# Rab11 family-interacting protein 1 (Rab11fip1), Rattus norvegicus [Q3B7T9]

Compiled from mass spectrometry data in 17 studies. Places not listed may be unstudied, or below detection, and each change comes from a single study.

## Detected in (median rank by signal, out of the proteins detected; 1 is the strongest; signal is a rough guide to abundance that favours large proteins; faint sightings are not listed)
* spleen; no. 660 of 2600 (1 study)
* Sertoli cells; no. 1000 of 4400 (1 study)
* colon; no. 940 of 1800 (1 study)
* NR8383 cells; no. 1900 of 6000 (1 study)
* spermatocytes; no. 1800 of 4300 (1 study)
* lung; no. 2700 of 6400 (2 studies, 1400 to 4100)
* testis; no. 1900 of 2900 (3 studies, 1600 to 2800)
* primitive heart tube; no. 3200 of 7100 (1 study)
* heart primordium; no. 3300 of 7200 (1 study)
* INS-1 cells; no. 3000 of 5000 (1 study)
* cultured neuronal cells; no. 3500 of 6300 (1 study)
* INS-1E cells; no. 4900 of 10000 (1 study)
* cardiomyocytes; no. 3600 of 5500 (1 study)
* neurointermediate lobe of pituitary; no. 4400 of 7400 (2 studies, 4300 to 4600)

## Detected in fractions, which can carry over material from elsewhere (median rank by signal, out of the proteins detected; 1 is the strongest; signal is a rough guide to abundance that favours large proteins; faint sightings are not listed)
* spermatids, manchette; no. 220 of 1700 (1 study)

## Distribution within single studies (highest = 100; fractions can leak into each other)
* spleen 100, lung 26, testis 24, brain 16
* fractions of INS-1E cells: membranes 100, nucleus 79, whole 47, cytoplasm 20

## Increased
* angiotumoroids of primary rat breast tumor cells co-cultured with adipose-derived microvascular fragments in low-attachment culture vs spheroids of rat adipose-derived microvascular fragments grown in low-attachment culture; angiotumoroid (tumor cells plus microvascular fragments) vs microvascular fragment spheroid: 1.7× (n=4)
* rat alveolar macrophage NR8383 cells; iE-DAP (24 h) vs untreated: 1.8× (n=4)

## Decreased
* left ventricle myocardium of adult Wistar rats; supravalvar aortic stenosis vs sham control, both sedentary: 3× (n=10)

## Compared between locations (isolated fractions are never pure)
* Rattus norvegicus INS-1E cells; cytoplasm vs total lysate: 2.8× lower (n=3)
* Rattus norvegicus INS-1E cells; membrane fraction vs total lysate: 1.7× higher (n=3)
* Rattus norvegicus INS-1E cells; nucleus vs total lysate: 1.6× higher (n=3)
* Rattus norvegicus; kidney vs lung: 3.9× lower (n=8, technical repeats)
* Rattus norvegicus; testis vs kidney: 5.7× higher (n=4)